**Metabolites in lower small intestine contents of streptomycin-treated versus untreated C57BL/6 mice**

Contents of the lower small intestine were collected from adult C57BL/6 mice with or without streptomycin treatment and profiled by LC-MS in positive ion mode. Streptomycin is an aminoglycoside antibiotic that depletes much of the resident gut microbiota. Oral streptomycin is commonly used to break colonization resistance so that Salmonella can establish itself in the mouse gut. The study asks how the microbiota shapes the nutrient environment that Salmonella meets, with a focus on amino acids.

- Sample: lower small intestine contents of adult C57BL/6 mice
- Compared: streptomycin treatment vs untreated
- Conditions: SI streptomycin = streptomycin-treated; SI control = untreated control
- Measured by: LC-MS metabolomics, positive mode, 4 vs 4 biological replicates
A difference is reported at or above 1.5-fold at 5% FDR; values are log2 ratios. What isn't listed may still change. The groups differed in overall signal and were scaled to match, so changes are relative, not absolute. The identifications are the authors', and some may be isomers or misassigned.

Of 127 compounds compared, 5 were higher and 16 lower in “SI streptomycin” than in “SI control”.

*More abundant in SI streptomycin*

| molecule | log2 ratio |
| --- | --- |
| Urocanic acid | +3.2 |
| Argininosuccinic acid | +2.1 |
| Ophthalmic acid | +1.9 |
| 4-Guanidinobutanoic acid | +1.8 |
| Cytidine | +1.6 |

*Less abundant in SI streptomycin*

| compound | log2 ratio |
| --- | --- |
| Glycerophosphocholine | -4.2 |
| Putrescine | -3.6 |
| Hypoxanthine | -2.1 |
| Acetylcholine | -2.0 |
| Pyridoxamine | -2.0 |
| 1-Methylhistamine | -1.7 |
| Glu-Glu | -1.6 |
| gamma-Butyrobetaine | -1.5 |
| N1-Acetylspermidine | -1.2 |
| N-Acetylornithine | -1.1 |

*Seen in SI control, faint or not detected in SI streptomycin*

| compound | replicates detected |
| --- | --- |
| Trimethylamine | 4/4 |
| 1,3-Diaminopropane | 4/4 |
| N-Acetylhistamine | 4/4 |
| 6-Hydroxynicotinic acid | 4/4 |
| 1-Amino-2-propanol | 4/4 |
| NMN | 4/4 |

Several products typical of bacterial metabolism fall after antibiotic treatment: trimethylamine and 1,3-diaminopropane were not detected in treated animals, and putrescine is about 12-fold lower. Urocanic acid, an intermediate of histidine breakdown, is among the few metabolites that rise. Luminal contents mix host secretions, diet and microbial products, so a change may reflect loss of microbial consumption as well as loss of microbial production.